**COPA – Coatomer subunit alpha in Chlorocebus sabaeus [A0A0D9S3P5]**

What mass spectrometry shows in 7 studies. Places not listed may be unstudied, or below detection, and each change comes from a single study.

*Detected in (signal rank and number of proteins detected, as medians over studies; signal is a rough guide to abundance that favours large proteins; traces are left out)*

* Vero E6 cells (Chlorocebus sabaeus with Severe acute respiratory syndrome coronavirus 2) | #250 of 2900 (6 studies, 160 to 400)
* COS-7 cells | #540 of 7900 (1 study)
* Vero E6 cells | #440 of 5100 (2 studies, 170 to 720)